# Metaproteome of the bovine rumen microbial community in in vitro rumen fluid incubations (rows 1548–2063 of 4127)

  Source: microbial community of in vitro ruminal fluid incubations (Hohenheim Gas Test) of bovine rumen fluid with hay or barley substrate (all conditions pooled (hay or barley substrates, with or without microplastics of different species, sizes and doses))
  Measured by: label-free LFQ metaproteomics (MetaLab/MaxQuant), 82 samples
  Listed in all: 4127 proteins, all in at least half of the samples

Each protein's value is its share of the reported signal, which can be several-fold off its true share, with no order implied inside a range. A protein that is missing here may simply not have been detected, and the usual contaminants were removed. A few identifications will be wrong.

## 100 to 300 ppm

| gene or accession | protein |
| --- | --- |
| MGYG000290031_00485 | Threonine synthase |
| MGYG000290031_01352 | Putative K(+)-stimulated pyrophosphate-energized sodium pump |
| MGYG000290031_02041 | hypothetical protein |
| MGYG000290040_00894 | Oligopeptide-binding protein AppA |
| MGYG000290103_01657 | hypothetical protein |
| MGYG000290121_02794 |  |
| MGYG000290200_01345 | Argininosuccinate synthase |
| MGYG000290254_02430 | Elongation factor Tu |
| MGYG000290257_02242 | hypothetical protein |
| MGYG000290290_01956 | 50S ribosomal protein L7/L12 |
| MGYG000290396_00899 | Elongation factor Tu |
| MGYG000290415_02119 | Pyruvate:ferredoxin oxidoreductase |
| MGYG000290472_01422 | Elongation factor Tu |
| MGYG000290544_00050 | hypothetical protein |
| MGYG000290574_01712 | hypothetical protein |
| MGYG000290578_00953 | Outer membrane protein 40 |
| MGYG000290591_00852 | 50S ribosomal protein L14 |
| MGYG000290604_00690 | hypothetical protein |
| MGYG000290609_02174 | 60 kDa chaperonin |
| MGYG000290624_02308 | Glyceraldehyde-3-phosphate dehydrogenase |
| MGYG000290646_01289 | Transaldolase |
| MGYG000290646_01725 | Glycerol kinase |
| MGYG000290646_02737 | Chemotaxis protein CheW |
| MGYG000290708_01064 | 30S ribosomal protein S4 |
| MGYG000290717_01641 | Protein QmcA |
| MGYG000290735_00801 | Phosphoglucomutase |
| MGYG000290741_01281 | Pyruvate-flavodoxin oxidoreductase |
| MGYG000290746_00064 | ATP-dependent Clp protease ATP-binding subunit ClpX |
| MGYG000290794_01583 | NADP-reducing hydrogenase subunit HndD |
| MGYG000290961_02123 | hypothetical protein |
| MGYG000291035_00769 | Polyribonucleotide nucleotidyltransferase |
| MGYG000291038_00425 | TonB-dependent receptor P26 |
| MGYG000291038_00721 | hypothetical protein |
| MGYG000291042_01399 | Fumarate reductase flavoprotein subunit |
| MGYG000291140_01635 | Phosphoglycerate kinase |
| MGYG000291154_02142 | DNA-directed RNA polymerase subunit alpha |
| MGYG000291186_01408 | hypothetical protein |
| MGYG000291220_01711 | hypothetical protein |
| MGYG000291227_01064 | Lysine--tRNA ligase |
| MGYG000291243_00183 | DNA gyrase subunit A |
| MGYG000291278_00070 | Peptidoglycan-associated lipoprotein |
| MGYG000291278_00104 | hypothetical protein |
| MGYG000291278_01597 | hypothetical protein |
| MGYG000291293_00770 | Fructose import binding protein FruE |
| MGYG000291298_01122 | Oligosaccharides import ATP-binding protein MsmX |
| MGYG000291334_01170 | V-type sodium ATPase catalytic subunit A |
| MGYG000291427_01548 | Protein translocase subunit SecD |
| MGYG000291447_00815 | ATP synthase subunit b |
| MGYG000291477_02164 | ATP synthase subunit b |
| MGYG000291507_02139 | Protein translocase subunit SecY |
| MGYG000291518_00068 | Elongation factor Ts |
| MGYG000291553_01194 | Transketolase |
| MGYG000291563_00574 | PTS system mannose-specific EIID component |
| MGYG000291574_01300 | hypothetical protein |
| MGYG000291591_00413 | UDP-glucose 4-epimerase |
| MGYG000291607_00212 | Triosephosphate isomerase |
| MGYG000291675_00846 | hypothetical protein |
| MGYG000291689_01648 | hypothetical protein |
| MGYG000291691_01088 | Membrane lipoprotein TmpC |
| MGYG000291691_01737 | hypothetical protein |
| MGYG000291739_00662 | Pyruvate:ferredoxin oxidoreductase |
| MGYG000291743_00003 | 30S ribosomal protein S12 |
| MGYG000291743_00991 | hypothetical protein |
| MGYG000291769_01058 | hypothetical protein |
| MGYG000291769_01089 | hypothetical protein |
| MGYG000291779_00329 | hypothetical protein |
| MGYG000291790_00069 | ATP synthase subunit beta 1 |
| MGYG000291837_00099 | hypothetical protein |
| MGYG000291894_00373 | hypothetical protein |
| MGYG000291931_01991 | 50S ribosomal protein L5 |
| MGYG000291984_00568 | 30S ribosomal protein S7 |
| MGYG000291989_02400 | Outer membrane protein 40 |
| MGYG000291999_00654 | hypothetical protein |
| MGYG000291999_01216 | Peptidoglycan-associated lipoprotein |
| MGYG000292067_02195 | hypothetical protein |
| MGYG000292093_01106 | Acyl-CoA dehydrogenase, short-chain specific |
| MGYG000292093_01111 | Multiple sugar-binding protein |
| MGYG000292100_00619 | hypothetical protein |
| MGYG000292152_00081 | Phosphoenolpyruvate carboxykinase (ATP) |
| MGYG000292164_00927 | Translation initiation factor IF-3 |
| MGYG000292205_02075 | Elongation factor G |
| MGYG000292332_02063 | hypothetical protein |
| MGYG000292357_00534 | hypothetical protein |
| MGYG000292372_01043 | Glyceraldehyde-3-phosphate dehydrogenase |
| MGYG000292388_00216 | 50S ribosomal protein L22 |
| MGYG000292388_00604 | DNA-binding protein HU |
| MGYG000292407_02104 | GDP-mannose 4,6-dehydratase |
| MGYG000292447_00459 | 30S ribosomal protein S5 |
| MGYG000292464_01639 | hypothetical protein |
| MGYG000292510_02088 | hypothetical protein |
| MGYG000292519_01461 | Peptidoglycan-associated lipoprotein |
| MGYG000292581_02690 | TonB-dependent receptor P3 |
| MGYG000292632_00630 | 50S ribosomal protein L11 |
| MGYG000292683_01922 | hypothetical protein |
| MGYG000292704_00480 | hypothetical protein |
| MGYG000292704_01864 | hypothetical protein |
| MGYG000292704_02137 | hypothetical protein |
| MGYG000292739_02255 | DNA-directed RNA polymerase subunit beta |
| MGYG000292813_02451 | 50S ribosomal protein L22 |
| MGYG000292822_00109 | 50S ribosomal protein L18 |
| MGYG000292885_00735 | 60 kDa chaperonin 5 |
| MGYG000292919_01534 | 30S ribosomal protein S2 |
| MGYG000292984_00773 | Succinate--CoA ligase |
| MGYG000293005_01873 | hypothetical protein |
| MGYG000293044_02775 | Fumarate reductase flavoprotein subunit |
| MGYG000293081_00701 | 6-phospho-beta-glucosidase BglA |
| MGYG000293122_00694 | Urocanate reductase |
| MGYG000293165_00193 | TonB-dependent receptor SusC |
| MGYG000293324_01850 | hypothetical protein |
| MGYG000293385_02332 | NAD-specific glutamate dehydrogenase |
| MGYG000293567_01396 | D-alanine--D-alanine ligase A |
| MGYG000293580_01873 | hypothetical protein |
| MGYG000293625_00493 | hypothetical protein |
| MGYG000293677_00474 | Glucose-6-phosphate isomerase |
| MGYG000293691_00338 | 30S ribosomal protein S1 |
| MGYG000293691_00977 | TonB-dependent receptor SusC |
| MGYG000293725_01120 | 50S ribosomal protein L13 |
| MGYG000293743_02150 | hypothetical protein |
| MGYG000293760_00252 | Gluconate 5-dehydrogenase |
| MGYG000293760_00324 | V-type sodium ATPase catalytic subunit A |
| MGYG000293760_01364 | Phosphoenolpyruvate carboxykinase (ATP) |
| MGYG000293802_01198 | TonB-dependent receptor SusC |
| MGYG000293811_01913 | Chaperone protein DnaK |
| MGYG000293855_01344 | hypothetical protein |
| MGYG000293962_01033 | hypothetical protein |
| MGYG000293965_00679 | Formate acetyltransferase |
| MGYG000293995_00549 | hypothetical protein |
| MGYG000294044_01983 | hypothetical protein |
| MGYG000294051_00261 | Translation initiation factor IF-2 |
| MGYG000294060_01743 | Autoinducer 2-binding protein LsrB |
| MGYG000294065_01539 | Peptidoglycan-associated lipoprotein |
| MGYG000294130_00745 | 4-hydroxy-3-methylbut-2-enyl diphosphate reductase |
| MGYG000294143_01118 | hypothetical protein |
| MGYG000294167_03119 | S-adenosylmethionine synthase |
| MGYG000294239_02655 | hypothetical protein |
| MGYG000294271_01196 | Transaldolase |
| MGYG000294331_00480 | Elongation factor Tu |
| MGYG000294383_03252 | Autoinducer 2-binding protein LsrB |
| MGYG000294410_01407 | 50S ribosomal protein L17 |
| MGYG000294565_01553 | hypothetical protein |
| MGYG000294583_02197 | Phosphoglycerate kinase |
| MGYG000294614_00546 | 30S ribosomal protein S12 |
| MGYG000294630_00103 | hypothetical protein |
| MGYG000294681_02097 | Lactose-binding protein |
| MGYG000294694_01647 | DNA topoisomerase 1 |
| MGYG000294722_01019 | hypothetical protein |
| MGYG000294722_01059 | Peptidoglycan-associated lipoprotein |
| MGYG000294722_01427 | hypothetical protein |
| MGYG000294758_00200 | Peptidoglycan-associated lipoprotein |
| MGYG000294759_00221 | hypothetical protein |
| MGYG000294774_00533 | TonB-dependent receptor P3 |
| MGYG000294802_01674 | TonB-dependent receptor P3 |
| MGYG000294843_01251 | Fructokinase |
| MGYG000294874_00601 | Flagellin |
| MGYG000294875_01772 | 50S ribosomal protein L18 |
| MGYG000294878_01373 | hypothetical protein |
| MGYG000294891_00781 | Elongation factor Tu |
| MGYG000294970_00284 | 50S ribosomal protein L1 |
| MGYG000294982_02046 | Fructose-bisphosphate aldolase |
| MGYG000295002_01276 | TonB-dependent receptor P39 |
| MGYG000295014_01554 | L-aspartate oxidase |
| MGYG000295052_00020 | 30S ribosomal protein S8 |
| MGYG000295114_01075 | Glutaconyl-CoA decarboxylase subunit gamma |
| MGYG000295202_00108 | hypothetical protein |
| MGYG000295297_00067 | hypothetical protein |
| MGYG000295325_00001 | TonB-dependent receptor P39 |
| MGYG000295335_01044 | NADP-reducing hydrogenase subunit HndD |
| MGYG000295336_01035 | Adenylosuccinate synthetase, organellar chromatophore |
| MGYG000295356_00185 | hypothetical protein |
| MGYG000295373_02493 | Pyruvate:ferredoxin oxidoreductase |
| MGYG000295385_02194 | Peptidoglycan-associated lipoprotein |
| MGYG000295398_00876 | 50S ribosomal protein L15 |
| MGYG000295473_01824 | Acetyl-CoA acetyltransferase |
| MGYG000295499_01560 | hypothetical protein |
| MGYG000295525_01171 | Fructose-bisphosphate aldolase |
| MGYG000295539_01160 | hypothetical protein |
| MGYG000295541_00171 | 3-phenylpropionate-dihydrodiol/cinnamic acid-dihydrodiol dehydrogenase |
| MGYG000295541_02044 | hypothetical protein |
| MGYG000295579_02710 | hypothetical protein |

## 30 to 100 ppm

| gene or accession | protein |
| --- | --- |
| MGYG000290031_00870 | hypothetical protein |
| MGYG000290040_00255 | 60 kDa chaperonin |
| MGYG000290065_02368 | hypothetical protein |
| MGYG000290103_01555 | hypothetical protein |
| MGYG000290116_02381 | Na(+)-translocating NADH-quinone reductase subunit F |
| MGYG000290116_02623 | hypothetical protein |
| MGYG000290124_02418 | hypothetical protein |
| MGYG000290124_02427 | ATP-dependent 6-phosphofructokinase |
| MGYG000290136_01965 | Oxaloacetate decarboxylase alpha chain |
| MGYG000290191_01475 | D-alanyl-D-alanine dipeptidase |
| MGYG000290193_00075 | ATP synthase subunit beta, sodium ion specific |
| MGYG000290254_01573 | PTS system mannose-specific EIID component |
| MGYG000290257_00227 | Outer membrane protein A |
| MGYG000290283_01209 | hypothetical protein |
| MGYG000290283_02109 | hypothetical protein |
| MGYG000290294_00731 | Uronate isomerase |
| MGYG000290306_00601 | TonB-dependent receptor SusC |
| MGYG000290319_01114 | Glycogen phosphorylase |
| MGYG000290370_01106 | hypothetical protein |
| MGYG000290370_01334 | hypothetical protein |
| MGYG000290410_00716 | 50S ribosomal protein L23 |
| MGYG000290410_01567 | ATP synthase subunit beta |
| MGYG000290451_00428 | hypothetical protein |
| MGYG000290476_00567 | 50S ribosomal protein L24 |
| MGYG000290476_00799 | Methyl-accepting chemotaxis protein 4 |
| MGYG000290476_01315 | 5-methyltetrahydropteroyltriglutamate--homocysteine methyltransferase |
| MGYG000290476_02088 | hypothetical protein |
| MGYG000290479_01868 | Extracellular exo-alpha-L-arabinofuranosidase |
| MGYG000290492_01640 | Elongation factor P |
| MGYG000290514_01602 | Ornithine aminotransferase |
| MGYG000290520_01703 | 30S ribosomal protein S10 |
| MGYG000290528_01158 | Fructose-bisphosphate aldolase |
| MGYG000290536_01206 | Tol-Pal system protein TolQ |
| MGYG000290546_01269 | Outer membrane protein 40 |
| MGYG000290547_01002 | Glyceraldehyde-3-phosphate dehydrogenase 1 |
| MGYG000290562_01895 | Polyribonucleotide nucleotidyltransferase |
| MGYG000290568_01590 | DNA-directed RNA polymerase subunit beta |
| MGYG000290574_00042 | hypothetical protein |
| MGYG000290574_01251 | hypothetical protein |
| MGYG000290603_00131 | Elongation factor Ts, mitochondrial |
| MGYG000290603_00865 | Carbohydrate acetyl esterase/feruloyl esterase |
| MGYG000290604_00490 | hypothetical protein |
| MGYG000290620_02034 | Oligosaccharides import ATP-binding protein MsmX |
| MGYG000290630_02708 | Fumarate reductase flavoprotein subunit |
| MGYG000290632_01132 | Ethylmalonyl-CoA/methylmalonyl-CoA epimerase |
| MGYG000290646_00328 | putative protein |
| MGYG000290646_00975 | PTS system fructose-specific EIIABC component |
| MGYG000290646_01039 | Putative septation protein SpoVG |
| MGYG000290646_01154 | Formate dehydrogenase, mitochondrial |
| MGYG000290646_02706 | 3-isopropylmalate dehydratase large subunit |
| MGYG000290651_02938 | hypothetical protein |
| MGYG000290667_00433 | hypothetical protein |
| MGYG000290708_00315 | hypothetical protein |
| MGYG000290708_00872 | 50S ribosomal protein L1 |
| MGYG000290713_03087 | hypothetical protein |
| MGYG000290719_01080 | Shikimate dehydrogenase (NADP(+)) |
| MGYG000290739_00471 | Glyceraldehyde-3-phosphate dehydrogenase A |
| MGYG000290769_00550 | TonB-dependent receptor P39 |
| MGYG000290772_02197 | hypothetical protein |
| MGYG000290774_00906 | 3-hydroxybutyryl-CoA dehydrogenase |
| MGYG000290776_01562 | hypothetical protein |
| MGYG000290789_00483 | Ribosome hibernation promotion factor |
| MGYG000290789_00919 | Short-chain-enoyl-CoA hydratase |
| MGYG000290789_01631 | 50S ribosomal protein L17 |
| MGYG000290789_01803 | 50S ribosomal protein L10 |
| MGYG000290793_00240 | 30S ribosomal protein S2 |
| MGYG000290852_03288 | hypothetical protein |
| MGYG000290901_01188 | hypothetical protein |
| MGYG000290920_01525 | hypothetical protein |
| MGYG000290965_01038 | Outer membrane protein 41 |
| MGYG000290990_02264 | 50S ribosomal protein L1 |
| MGYG000290999_00817 | Glyceraldehyde-3-phosphate dehydrogenase A |
| MGYG000291009_00394 | L-arabinose isomerase |
| MGYG000291010_01597 | Elongation factor Tu |
| MGYG000291019_00725 | Pyrophosphate--fructose 6-phosphate 1-phosphotransferase |
| MGYG000291119_01913 | Propionyl-CoA:succinate CoA transferase |
| MGYG000291126_00833 | hypothetical protein |
| MGYG000291140_01305 | 30S ribosomal protein S6 |
| MGYG000291208_01259 | Oligosaccharides import ATP-binding protein MsmX |
| MGYG000291222_00346 | Glyceraldehyde-3-phosphate dehydrogenase |
| MGYG000291227_02073 | hypothetical protein |
| MGYG000291278_01041 | 50S ribosomal protein L22 |
| MGYG000291278_01048 | 50S ribosomal protein L5 |
| MGYG000291298_01060 | 30S ribosomal protein S10 |
| MGYG000291301_02652 | Nicotinate-nucleotide pyrophosphorylase [carboxylating] |
| MGYG000291404_00565 | hypothetical protein |
| MGYG000291404_02582 | Pyridoxal 5-phosphate synthase subunit PdxS |
| MGYG000291461_01132 | Chaperone protein DnaK |
| MGYG000291484_00165 | Starch-binding protein SusD |
| MGYG000291489_00123 | Chemotaxis protein CheY |
| MGYG000291490_00682 | Propionyl-CoA carboxylase beta chain |
| MGYG000291494_00014 | Multidrug resistance protein MexA |
| MGYG000291513_00577 | hypothetical protein |
| MGYG000291519_01750 | hypothetical protein |
| MGYG000291533_01907 | hypothetical protein |
| MGYG000291557_02288 | hypothetical protein |
| MGYG000291559_01483 | hypothetical protein |
| MGYG000291563_00258 | hypothetical protein |
| MGYG000291563_00415 | Glucose-1-phosphate adenylyltransferase |
| MGYG000291563_00522 | 2,3-bisphosphoglycerate-independent phosphoglycerate mutase |
| MGYG000291563_01202 | hypothetical protein |
| MGYG000291574_02416 | Solute-binding protein |
| MGYG000291583_00971 | Outer membrane protein 40 |
| MGYG000291607_01093 | Chaperone protein DnaK |
| MGYG000291611_00382 | Elongation factor Tu |
| MGYG000291623_01708 | Triosephosphate isomerase |
| MGYG000291643_02623 | 50S ribosomal protein L3 |
| MGYG000291645_02177 | hypothetical protein |
| MGYG000291667_00164 | Elongation factor Tu |
| MGYG000291674_00618 | hypothetical protein |
| MGYG000291678_00913 | 1-pyrroline-5-carboxylate dehydrogenase 2 |
| MGYG000291678_01993 | Ornithine carbamoyltransferase |
| MGYG000291689_00618 | Peptidoglycan-associated lipoprotein |
| MGYG000291691_00873 | hypothetical protein |
| MGYG000291691_00898 | NADP-reducing hydrogenase subunit HndB |
| MGYG000291691_00956 | Ribose import binding protein RbsB |
| MGYG000291695_00935 | DNA-directed RNA polymerase subunit alpha |
| MGYG000291702_01167 | hypothetical protein |
| MGYG000291704_01722 | DNA-directed RNA polymerase subunit beta |
| MGYG000291704_01931 | Multiple sugar-binding periplasmic receptor ChvE |
| MGYG000291730_02583 | 50S ribosomal protein L4 |
| MGYG000291743_02917 | hypothetical protein |
| MGYG000291745_02368 | Isoleucine--tRNA ligase |
| MGYG000291776_01165 | Glycerol kinase |
| MGYG000291813_00772 | TonB-dependent receptor SusC |
| MGYG000291839_01032 | hypothetical protein |
| MGYG000291839_02258 | 30S ribosomal protein S4 |
| MGYG000291839_02261 | hypothetical protein |
| MGYG000291844_01431 | Crotonobetainyl-CoA reductase |
| MGYG000291846_00037 | ATP synthase subunit beta |
| MGYG000291847_00134 | Cell division protein FtsZ |
| MGYG000291894_00564 | hypothetical protein |
| MGYG000291897_01168 | 2,3-bisphosphoglycerate-independent phosphoglycerate mutase |
| MGYG000291947_01343 | Glutamate--tRNA ligase |
| MGYG000291947_01580 | hypothetical protein |
| MGYG000291948_00133 | 50S ribosomal protein L7/L12 |
| MGYG000291948_00662 | hypothetical protein |
| MGYG000291966_01500 | Negative regulator of genetic competence ClpC/MecB |
| MGYG000291992_01635 | Tol-Pal system protein TolQ |
| MGYG000292008_00027 | hypothetical protein |
| MGYG000292008_00555 | Elongation factor Ts, mitochondrial |
| MGYG000292008_00569 | Inosine-5-monophosphate dehydrogenase |
| MGYG000292008_01155 | putative protein |
| MGYG000292008_01588 | 30S ribosomal protein S5 |
| MGYG000292008_01745 | Chaperone protein DnaK |
| MGYG000292013_00755 | hypothetical protein |
| MGYG000292091_00341 | hypothetical protein |
| MGYG000292093_00666 | hypothetical protein |
| MGYG000292100_02088 | Macrolide export protein MacA |
| MGYG000292164_02368 | 50S ribosomal protein L7/L12 |
| MGYG000292164_02382 | hypothetical protein |
| MGYG000292185_01310 | Pyruvate:ferredoxin oxidoreductase |
| MGYG000292185_01819 | 30S ribosomal protein S13 |
| MGYG000292187_00807 | hypothetical protein |
| MGYG000292205_00818 | Phosphoenolpyruvate carboxykinase (ATP) |
| MGYG000292210_00396 | Phosphoenolpyruvate carboxykinase |
| MGYG000292234_00440 | Fructose-bisphosphate aldolase |
| MGYG000292251_01726 | 50S ribosomal protein L20 |
| MGYG000292289_00329 | Outer membrane protein 40 |
| MGYG000292306_00192 | 60 kDa chaperonin |
| MGYG000292356_02878 | TonB-dependent receptor P3 |
| MGYG000292367_01879 | 30S ribosomal protein S13 |
| MGYG000292386_00056 | hypothetical protein |
| MGYG000292418_00176 | Glyceraldehyde-3-phosphate dehydrogenase |
| MGYG000292419_01111 | hypothetical protein |
| MGYG000292443_01720 | Glyceraldehyde-3-phosphate dehydrogenase |
| MGYG000292501_00930 | S-adenosylmethionine synthase |
| MGYG000292501_00989 | Cell division protein FtsZ |
| MGYG000292510_00924 | hypothetical protein |
| MGYG000292546_00085 | hypothetical protein |
| MGYG000292549_00331 | TonB-dependent receptor P3 |
| MGYG000292551_00810 | Acyl-CoA dehydrogenase, short-chain specific |
| MGYG000292581_01612 | 30S ribosomal protein S2 |
| MGYG000292581_01614 | 50S ribosomal protein L13 |
| MGYG000292602_01972 | Methylmalonyl-CoA mutase |
| MGYG000292673_01749 | Fumarate reductase iron-sulfur subunit |
| MGYG000292689_01552 | Beta-glucosidase BoGH3A |
| MGYG000292704_00495 | Outer membrane protein 40 |
| MGYG000292704_01378 | hypothetical protein |
| MGYG000292705_00094 | DNA-binding protein HU |
| MGYG000292728_02599 | Pyruvate, phosphate dikinase |
| MGYG000292739_00262 | Glycogen phosphorylase |
| MGYG000292747_00151 | TonB-dependent receptor P3 |
| MGYG000292753_01534 | putative NADH oxidase |
| MGYG000292762_00943 | hypothetical protein |
| MGYG000292820_00109 | 50S ribosomal protein L15 |
| MGYG000292820_00114 | 30S ribosomal protein S8 |
| MGYG000292864_01016 | Leu/Ile/Val-binding protein |
| MGYG000292866_00725 | Propionyl-CoA carboxylase beta chain |
| MGYG000292872_02732 | 50S ribosomal protein L7/L12 |
| MGYG000292876_00674 | Methionine-binding lipoprotein MetQ |
| MGYG000292879_01455 | Phosphoserine aminotransferase |
| MGYG000292879_02298 | hypothetical protein |
| MGYG000292895_00121 | Tol-Pal system protein TolQ |
| MGYG000292909_00633 | Acetylornithine aminotransferase |
| MGYG000292912_00434 | Elongation factor G |
| MGYG000292930_01117 | hypothetical protein |
| MGYG000292930_01118 | hypothetical protein |
| MGYG000292930_01180 | Peptidoglycan-associated lipoprotein |
| MGYG000292930_01348 | hypothetical protein |
| MGYG000292930_01500 | hypothetical protein |
| MGYG000292940_00187 | hypothetical protein |
| MGYG000292976_00666 | ATP-dependent 6-phosphofructokinase |
| MGYG000292976_01566 | Aspartate--tRNA ligase |
| MGYG000292984_00888 | Chemotaxis protein CheA |
| MGYG000292984_00971 | 30S ribosomal protein S8 |
| MGYG000293005_01474 | RNA polymerase sigma factor SigA |
| MGYG000293005_01874 | 50S ribosomal protein L4 |
| MGYG000293013_00237 | Cellobiose phosphorylase |
| MGYG000293013_00620 | Glucokinase |
| MGYG000293013_02272 | TonB-dependent receptor SusC |
| MGYG000293071_02156 | hypothetical protein |
| MGYG000293076_01471 | 50S ribosomal protein L14 |
| MGYG000293086_02223 | Glutamate dehydrogenase |
| MGYG000293091_01354 | Phosphoserine aminotransferase |
| MGYG000293159_00691 | Glycogen synthase |
| MGYG000293164_00815 | NAD-specific glutamate dehydrogenase |
| MGYG000293165_00221 | Outer membrane protein 40 |
| MGYG000293213_01997 | Melibiose/raffinose/stachyose-binding protein MelE |
| MGYG000293276_00962 | Pyruvate, phosphate dikinase |
| MGYG000293309_00634 | GTP-binding protein TypA/BipA |
| MGYG000293311_02095 | hypothetical protein |
| MGYG000293345_00484 | 30S ribosomal protein S9 |
| MGYG000293356_00102 | L-ribulose-5-phosphate 4-epimerase UlaF |
| MGYG000293415_02138 | putative arabinose-binding protein |
| MGYG000293417_00153 | hypothetical protein |
| MGYG000293454_00944 | hypothetical protein |
| MGYG000293472_02214 | ATP synthase subunit beta |
| MGYG000293561_01610 | Inosine-5-monophosphate dehydrogenase |
| MGYG000293567_00840 | hypothetical protein |
| MGYG000293579_00911 | hypothetical protein |
| MGYG000293580_01590 | Glycine--tRNA ligase |
| MGYG000293581_01267 | 30S ribosomal protein S4 |
| MGYG000293591_01134 | 50S ribosomal protein L2 |
| MGYG000293605_00571 | TonB-dependent receptor P3 |
| MGYG000293607_00956 | hypothetical protein |
| MGYG000293644_00275 | hypothetical protein |
| MGYG000293644_02413 | hypothetical protein |
| MGYG000293668_00820 | hypothetical protein |
| MGYG000293760_00484 | Propionyl-CoA carboxylase beta chain |
| MGYG000293785_00037 | Tagatose-6-phosphate kinase |
| MGYG000293785_00869 | Tryptophan synthase beta chain |
| MGYG000293806_01502 | Aldehyde-alcohol dehydrogenase |
| MGYG000293806_01915 | Anaerobic ribonucleoside-triphosphate reductase |
| MGYG000293806_02500 | hypothetical protein |
| MGYG000293822_01908 | ATP-dependent DNA helicase RecQ |
| MGYG000293855_00447 | hypothetical protein |
| MGYG000293855_01078 | Phosphoenolpyruvate carboxykinase (ATP) |
| MGYG000293855_01104 | TonB-dependent receptor P3 |
| MGYG000293901_01904 | Outer membrane protein A |
| MGYG000293916_00663 | Glucose-1-phosphate adenylyltransferase |
| MGYG000293971_00612 | ATP synthase subunit beta, sodium ion specific |
| MGYG000293992_00233 | TonB-dependent receptor P39 |
| MGYG000293998_02008 | O-acetyl-L-homoserine sulfhydrylase |
| MGYG000294019_00485 | N-acetylneuraminate lyase |
| MGYG000294058_00508 | hypothetical protein |
| MGYG000294065_00545 | Sulfite reductase, dissimilatory-type subunit alpha |
| MGYG000294065_01425 | hypothetical protein |
| MGYG000294077_01251 | Chaperone protein DnaK |
| MGYG000294082_00720 | 50S ribosomal protein L6 |
| MGYG000294101_00158 | 30S ribosomal protein S2 |
| MGYG000294110_02394 | hypothetical protein |
| MGYG000294112_00611 | ATP synthase subunit delta |
| MGYG000294143_00423 | Protein translocase subunit SecD |
| MGYG000294145_00276 | hypothetical protein |
| MGYG000294145_00673 | Succinyl-CoA:coenzyme A transferase |
| MGYG000294167_03026 | 50S ribosomal protein L15 |
| MGYG000294211_00090 | 30S ribosomal protein S1 |
| MGYG000294211_00298 | hypothetical protein |
| MGYG000294239_00743 | hypothetical protein |
| MGYG000294241_01709 | D-galactose-binding periplasmic protein |
| MGYG000294241_01715 | hypothetical protein |
| MGYG000294244_01473 | DNA-directed RNA polymerase subunit beta |
| MGYG000294264_02229 | 50S ribosomal protein L7/L12 |
| MGYG000294292_00270 | Caffeyl-CoA reductase-Etf complex subunit CarE |
| MGYG000294344_02010 | hypothetical protein |
| MGYG000294372_01722 | Pyruvate:ferredoxin oxidoreductase |
| MGYG000294381_00717 | hypothetical protein |
| MGYG000294486_01287 | hypothetical protein |
| MGYG000294535_00418 | 30S ribosomal protein S1 |
| MGYG000294555_00110 | Uptake hydrogenase large subunit |
| MGYG000294566_00951 | 50S ribosomal protein L11 |
| MGYG000294604_01119 | hypothetical protein |
| MGYG000294624_02060 | Protein translocase subunit SecD |
| MGYG000294648_00275 | NADP-reducing hydrogenase subunit HndD |
| MGYG000294652_01407 | Fructose-bisphosphate aldolase |
| MGYG000294662_01150 | D-erythrose-4-phosphate dehydrogenase |
| MGYG000294686_01910 | Elongation factor Tu |
| MGYG000294743_02090 | hypothetical protein |
| MGYG000294744_00399 | DNA-directed RNA polymerase subunit beta |
| MGYG000294758_01650 | 50S ribosomal protein L28 |
| MGYG000294778_00804 | 30S ribosomal protein S15 |
| MGYG000294806_01162 | Pyruvate, phosphate dikinase |
| MGYG000294829_00422 | DNA-directed RNA polymerase subunit beta |
| MGYG000294829_01656 | 30S ribosomal protein S20 |
| MGYG000294858_00672 | hypothetical protein |
| MGYG000294878_00654 | TonB-dependent receptor P3 |
| MGYG000294878_00655 | hypothetical protein |
| MGYG000294878_00657 | hypothetical protein |
| MGYG000294894_00623 | 30S ribosomal protein S10 |
| MGYG000294900_00192 | Uracil phosphoribosyltransferase |
| MGYG000294920_00389 | hypothetical protein |
| MGYG000294921_01622 | hypothetical protein |
| MGYG000294964_01984 | hypothetical protein |
| MGYG000294983_01581 | DNA-binding protein HU |
| MGYG000294999_01277 | ATP synthase subunit c |
| MGYG000295002_00539 | hypothetical protein |
| MGYG000295008_01753 | Glycerol uptake facilitator protein |
| MGYG000295014_00317 | hypothetical protein |
| MGYG000295014_02272 | hypothetical protein |
| MGYG000295039_00495 | Oligosaccharides import ATP-binding protein MsmX |
| MGYG000295050_01150 | Acetyl-CoA acetyltransferase |
| MGYG000295109_00027 | hypothetical protein |
| MGYG000295109_01236 | hypothetical protein |
| MGYG000295110_01078 | NAD-specific glutamate dehydrogenase |
| MGYG000295114_01078 | Ethylmalonyl-CoA/methylmalonyl-CoA epimerase |
| MGYG000295134_02319 | 30S ribosomal protein S2 |
| MGYG000295162_01181 | 30S ribosomal protein S12 |
| MGYG000295192_00193 | PTS system mannose-specific EIIC component |
| MGYG000295282_02336 | Ketol-acid reductoisomerase (NAD(+)) |
| MGYG000295286_01749 | Multiple sugar-binding periplasmic receptor ChvE |
| MGYG000295297_00029 | D-galactose-binding periplasmic protein |
| MGYG000295297_00062 | hypothetical protein |
| MGYG000295317_01411 | hypothetical protein |
| MGYG000295319_01268 | Peptide transporter CstA |
| MGYG000295325_00491 | TonB-dependent receptor SusC |
| MGYG000295375_00413 | 50S ribosomal protein L3 |
| MGYG000295378_00743 | hypothetical protein |
| MGYG000295383_00936 | hypothetical protein |
| MGYG000295417_02080 | 50S ribosomal protein L11 |
| MGYG000295465_00698 | Outer membrane protein 40 |
| MGYG000295472_01469 | LL-diaminopimelate aminotransferase |
| MGYG000295499_02050 | hypothetical protein |
| MGYG000295517_01007 | Autoinducer 2 sensor kinase/phosphatase LuxQ |
| MGYG000295517_01744 | Evolved beta-galactosidase subunit alpha |
| MGYG000295553_00234 | 60 kDa chaperonin 5 |
| MGYG000295568_00486 | hypothetical protein |